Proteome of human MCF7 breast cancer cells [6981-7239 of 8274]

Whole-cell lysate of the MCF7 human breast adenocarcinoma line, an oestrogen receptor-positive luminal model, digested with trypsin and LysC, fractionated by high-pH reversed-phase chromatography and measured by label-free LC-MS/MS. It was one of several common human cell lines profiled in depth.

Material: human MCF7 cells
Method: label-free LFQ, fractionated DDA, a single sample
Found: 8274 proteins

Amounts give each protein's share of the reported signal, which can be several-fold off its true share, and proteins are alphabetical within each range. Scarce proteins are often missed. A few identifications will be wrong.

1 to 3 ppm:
A0A0A0MRY4 (Spermatogenesis-associated protein 13)
ABRAXAS1 (BRCA1-A complex subunit Abraxas 1)
ADCY9 (Adenylate cyclase type 9)
ADGRL1 (Adhesion G protein-coupled receptor L1)
ADNP2 (Activity-dependent neuroprotector homeobox protein 2)
AFF1 (AF4/FMR2 family member 1)
AHR (Aryl hydrocarbon receptor)
AIG1 (Androgen-induced gene 1 protein)
AIRIM (AFG2-interacting ribosome maturation factor)
ALDH3B1 (Aldehyde dehydrogenase family 3 member B1)
AMD1 (S-adenosylmethionine decarboxylase proenzyme)
AMMECR1L (AMMECR1-like protein)
AMOTL2 (Angiomotin-like protein 2)
AMZ2 (Archaemetzincin-2)
ANGEL1 (Protein angel homolog 1)
ANKRD46 (Ankyrin repeat domain-containing protein 46)
ANO6 (Anoctamin-6)
ANTXR1 (Anthrax toxin receptor 1)
AP1S2 (AP-1 complex subunit sigma-2)
ARMCX5 (Armadillo repeat-containing X-linked protein 5)
ASPHD1 (Aspartate beta-hydroxylase domain-containing protein 1)
ATF2 (Cyclic AMP-dependent transcription factor ATF-2)
ATG4A (Cysteine protease ATG4A)
ATG4C (Cysteine protease ATG4C)
ATXN1 (Ataxin-1)
B3GALNT1 (UDP-GalNAc:beta-1,3-N-acetylgalactosaminyltransferase 1)
B4DET1 (DNA-directed RNA polymerase)
B4DI29 (cDNA FLJ60553, highly similar to G/T mismatch-specific thymine DNA glycosylase)
B4DXL9 (cDNA FLJ53677, highly similar to Drebrin-like protein)
B4E1P2 (cDNA FLJ59223, highly similar to C-Rel proto-oncogene protein)
B4GALT4 (Beta-1,4-galactosyltransferase 4)
BAP1 (Ubiquitin carboxyl-terminal hydrolase BAP1)
BCL2L2 (Bcl-2-like protein 2)
BRWD3 (Bromodomain and WD repeat-containing protein 3)
C15orf39 (Uncharacterized protein C15orf39)
C1orf21 (Uncharacterized protein C1orf21)
CACNB3 (Voltage-dependent L-type calcium channel subunit beta-3)
CAMK2B (Calcium/calmodulin-dependent protein kinase type II subunit beta)
CAPN2 (Calpain-2 catalytic subunit)
CAV2 (Caveolin-2)
CCDC32 (Coiled-coil domain-containing protein 32)
CCNL2 (Cyclin-L2)
CD109 (CD109 antigen)
CDC42SE2 (CDC42 small effector protein 2)
CENPO (Centromere protein O)
CHCHD7 (Coiled-coil-helix-coiled-coil-helix domain-containing protein 7)
CHPT1 (Cholinephosphotransferase 1)
CHST12 (Carbohydrate sulfotransferase 12)
CHST3 (Carbohydrate sulfotransferase 3)
CHSY1 (Chondroitin sulfate synthase 1)
COL9A3 (Collagen alpha-3(IX) chain)
CPE (Carboxypeptidase E)
CRABP1 (Cellular retinoic acid-binding protein 1)
CRACD (Capping protein-inhibiting regulator of actin dynamics)
CRTC3 (CREB-regulated transcription coactivator 3)
CSNK1G2 (Casein kinase I isoform gamma-2)
CYP1B1 (Cytochrome P450 1B1)
CYTH1 (Cytohesin-1)
DCTN5 (Dynactin subunit 5)
DDX43 (Probable ATP-dependent RNA helicase DDX43)
DENND11 (DENN domain-containing protein 11)
DGUOK (Deoxyguanosine kinase, mitochondrial)
DIAPH3 (Protein diaphanous homolog 3)
DMD (Dystrophin)
DNAJB4 (DnaJ homolog subfamily B member 4)
DNAJB9 (DnaJ homolog subfamily B member 9)
DNAJC12 (DnaJ homolog subfamily C member 12)
DNAJC14 (DnaJ homolog subfamily C member 14)
DNASE1L1 (Deoxyribonuclease-1-like 1)
DOK7 (Protein Dok-7)
DOP1A (Protein DOP1A)
DPYD (Dihydropyrimidine dehydrogenase [NADP(+)])
DSTYK (Dual serine/threonine and tyrosine protein kinase)
DUSP22 (Dual specificity protein phosphatase 22)
DVL1/DVL1P1 (Segment polarity protein dishevelled homolog DVL-1)
DYNC1I1 (Cytoplasmic dynein 1 intermediate chain 1)
ELK1 (ETS domain-containing protein Elk-1)
ENPP4 (Bis(5'-adenosyl)-triphosphatase ENPP4)
ENTPD6 (Ectonucleoside triphosphate diphosphohydrolase 6)
EPHA4 (Ephrin type-A receptor 4)
ERCC8 (DNA excision repair protein ERCC-8)
FA2H (Fatty acid 2-hydroxylase)
FAM193A (Protein FAM193A)
FAM50B (Protein FAM50B)
FANCA (Fanconi anemia group A protein)
FASTKD3 (FAST kinase domain-containing protein 3, mitochondrial)
FERMT1 (Fermitin family homolog 1)
FEZ2 (Fasciculation and elongation protein zeta-2)
FOXO3 (Forkhead box protein O3)
FRRS1 (Ferric-chelate reductase 1)
FUNDC1 (FUN14 domain-containing protein 1)
FURIN (Furin)
GAMT (Guanidinoacetate N-methyltransferase)
GEN1 (Flap endonuclease GEN homolog 1)
GLI3 (Transcriptional activator GLI3)
GPBP1 (Vasculin)
GPR180 (Integral membrane protein GPR180)
GPSM2 (G-protein-signaling modulator 2)
GYG2 (Glycogenin-2)
HAGHL (Hydroxyacylglutathione hydrolase-like protein)
HEL-213 (Epididymis luminal protein 213)
HELB (DNA helicase B)
HSPBAP1 (HSPB1-associated protein 1)
HYAL2 (Hyaluronidase-2)
HYCC1 (Hyccin)
IFNGR1 (Interferon gamma receptor 1)
IFT52 (Intraflagellar transport protein 52 homolog)
INO80B (INO80 complex subunit B)
INTS15 (Integrator complex subunit 15)
IPP (Actin-binding protein IPP)
IPPK (Inositol-pentakisphosphate 2-kinase)
ITPKA (Inositol-trisphosphate 3-kinase A)
ITPRIP (Inositol 1,4,5-trisphosphate receptor-interacting protein)
JARID2 (Protein Jumonji)
KATNIP (Katanin-interacting protein)
KBTBD7 (Kelch repeat and BTB domain-containing protein 7)
KDF1 (Keratinocyte differentiation factor 1)
KIF13A (Kinesin-like protein KIF13A)
KIFC3 (Kinesin-like protein KIFC3)
KMT5A (N-lysine methyltransferase KMT5A)
KRTCAP3 (Keratinocyte-associated protein 3)
LHFPL2 (LHFPL tetraspan subfamily member 2 protein)
LIN52 (Protein lin-52 homolog)
LPIN2 (Phosphatidate phosphatase LPIN2)
LRP5 (Low-density lipoprotein receptor-related protein 5)
MAD2L2 (Mitotic spindle assembly checkpoint protein MAD2B)
MAFF (Transcription factor MafF)
MAFG (Transcription factor MafG)
MDK (Midkine)
MED26 (Mediator of RNA polymerase II transcription subunit 26)
METTL6 (tRNA N(3)-cytidine methyltransferase METTL6)
MEX3C (RNA-binding E3 ubiquitin-protein ligase MEX3C)
MFGE8 (Lactadherin)
MID2 (Probable E3 ubiquitin-protein ligase MID2)
MIGA2 (Mitoguardin 2)
MKRN1 (E3 ubiquitin-protein ligase makorin-1)
MMAA (Methylmalonic aciduria type A protein, mitochondrial)
MNT (Max-binding protein MNT)
MOCOS (Molybdenum cofactor sulfurase)
MSL2 (E3 ubiquitin-protein ligase MSL2)
MSL3/MSL3B (MSL complex subunit 3)
MSX2 (Homeobox protein MSX-2)
MUTYH (Adenine DNA glycosylase)
NBR1 (Next to BRCA1 gene 1 protein)
NEK6 (Serine/threonine-protein kinase Nek6)
NFATC1 (Nuclear factor of activated T-cells, cytoplasmic 1)
NOXA1 (NADPH oxidase activator 1)
NRBF2 (Nuclear receptor-binding factor 2)
NTRK3 (NT-3 growth factor receptor)
NUDT14 (Uridine diphosphate glucose pyrophosphatase NUDT14)
OASL (2'-5'-oligoadenylate synthase-like protein)
OCC1 (Overexpressed in colon carcinoma 1 protein)
PCGF1 (Polycomb group RING finger protein 1)
PECR (Peroxisomal trans-2-enoyl-CoA reductase)
PER2 (Period circadian protein homolog 2)
PEX7 (Peroxisomal targeting signal 2 receptor)
PGAP1 (GPI inositol-deacylase)
PGAP2 (Acyltransferase PGAP2)
PHF1 (PHD finger protein 1)
PHF21A (PHD finger protein 21A)
PIK3R3 (Phosphatidylinositol 3-kinase regulatory subunit gamma)
PLA2G6 (85/88 kDa calcium-independent phospholipase A2)
PLSCR3 (Phospholipid scramblase 3)
POLR3G (DNA-directed RNA polymerase III subunit RPC7)
POMGNT1 (Protein O-linked-mannose beta-1,2-N-acetylglucosaminyltransferase 1)
PTPRS (Receptor-type tyrosine-protein phosphatase S)
PXK (PX domain-containing protein kinase-like protein)
Q96MH4 (cDNA FLJ32377 fis, clone SKMUS1000014, highly similar to Polyubiquitin 9)
R3HCC1L (Coiled-coil domain-containing protein R3HCC1L)
RAB11FIP4 (Rab11 family-interacting protein 4)
RAB3IP (Rab-3A-interacting protein)
RABGAP1L (Rab GTPase-activating protein 1-like)
RAPGEFL1 (Rap guanine nucleotide exchange factor-like 1)
RBM41 (RNA-binding protein 41)
RCHY1 (RING finger and CHY zinc finger domain-containing protein 1)
RCOR2 (REST corepressor 2)
REPS2 (RalBP1-associated Eps domain-containing protein 2)
RFTN1 (Raftlin)
RFX7 (DNA-binding protein RFX7)
RFXANK (DNA-binding protein RFXANK)
RHBDD3 (Rhomboid domain-containing protein 3)
RHOC (Rho-related GTP-binding protein RhoC)
RNF10 (E3 ubiquitin-protein ligase RNF10)
ROBO1 (Roundabout homolog 1)
RP2 (Protein XRP2)
RPAP2 (Putative RNA polymerase II subunit B1 CTD phosphatase RPAP2)
RUNX1 (Runt-related transcription factor 1)
SALL2 (Sal-like protein 2)
SESN2 (Sestrin-2)
SFMBT1 (Scm-like with four MBT domains protein 1)
SH2B1 (SH2B adapter protein 1)
SHQ1 (Protein SHQ1 homolog)
SIAH1 (E3 ubiquitin-protein ligase SIAH1)
SIX1 (Homeobox protein SIX1)
SKP2 (S-phase kinase-associated protein 2)
SLC12A6 (Solute carrier family 12 member 6)
SLC37A1 (Glucose-6-phosphate exchanger SLC37A1)
SLC41A3 (Solute carrier family 41 member 3)
SLC66A3 (Solute carrier family 66 member 3)
SLC9A8 (Sodium/hydrogen exchanger 8)
SMPD1 (Sphingomyelin phosphodiesterase)
SMYD3 (Histone-lysine N-methyltransferase SMYD3)
SNAPC3 (snRNA-activating protein complex subunit 3)
SP2 (Transcription factor Sp2)
SPRED2 (Sprouty-related, EVH1 domain-containing protein 2)
SS18L2 (SS18-like protein 2)
SSH2 (Protein phosphatase Slingshot homolog 2)
SYT7 (Synaptotagmin-7)
TAF11 (Transcription initiation factor TFIID subunit 11)
TC2N (Tandem C2 domains nuclear protein)
TCTN3 (Tectonic-3)
TEC (Tyrosine-protein kinase Tec)
TECPR1 (Tectonin beta-propeller repeat-containing protein 1)
TEP1 (Telomerase protein component 1)
TEPSIN (AP-4 complex accessory subunit Tepsin)
TFEB (Transcription factor EB)
TFPT (TCF3 fusion partner)
THEMIS2 (Protein THEMIS2)
TMCO4 (Transmembrane and coiled-coil domain-containing protein 4)
TMCO6 (Transmembrane and coiled-coil domain-containing protein 6)
TMEM161B (Transmembrane protein 161B)
TMEM50B (Transmembrane protein 50B)
TMEM68 (DGAT1/2-independent enzyme synthesizing storage lipids)
TMEM94 (Transmembrane protein 94)
TMUB2 (Transmembrane and ubiquitin-like domain-containing protein 2)
TNIK (TRAF2 and NCK-interacting protein kinase)
TPST1 (Protein-tyrosine sulfotransferase 1)
TRAF3 (TNF receptor-associated factor 3)
TRMT13 (tRNA:m(4)X modification enzyme TRM13 homolog)
TRPC4AP (Short transient receptor potential channel 4-associated protein)
TSPAN14 (Tetraspanin-14)
TTC21B (Tetratricopeptide repeat protein 21B)
TTC38 (Tetratricopeptide repeat protein 38)
TXNIP (Thioredoxin-interacting protein)
UBE2J2 (Ubiquitin-conjugating enzyme E2 J2)
UBXN8 (UBX domain-containing protein 8)
UPRT (Uracil phosphoribosyltransferase homolog)
USP37 (Ubiquitin carboxyl-terminal hydrolase 37)
UVRAG (UV radiation resistance-associated gene protein)
VILL (Villin-like protein)
WDFY2 (WD repeat and FYVE domain-containing protein 2)
WDR35 (WD repeat-containing protein 35)
WDR53 (WD repeat-containing protein 53)
WDR76 (WD repeat-containing protein 76)
WRN (Bifunctional 3'-5' exonuclease/ATP-dependent helicase WRN)
WWP1 (NEDD4-like E3 ubiquitin-protein ligase WWP1)
XPR1 (Solute carrier family 53 member 1)
YEATS2 (YEATS domain-containing protein 2)
YJU2B (Probable splicing factor YJU2B)
YY1AP1 (YY1AP1 protein)
ZCRB1 (Zinc finger CCHC-type and RNA-binding motif-containing protein 1)
ZDHHC4 (Palmitoyltransferase ZDHHC4)
ZFAND5 (AN1-type zinc finger protein 5)
ZFP90 (Zinc finger protein 90 homolog)
ZNF608 (Zinc finger protein 608)
ZNF691 (Zinc finger protein 691)
ZNF703 (Zinc finger protein 703)
ZNF724 (Zinc finger protein 724)
ZZZ3 (ZZ-type zinc finger-containing protein 3)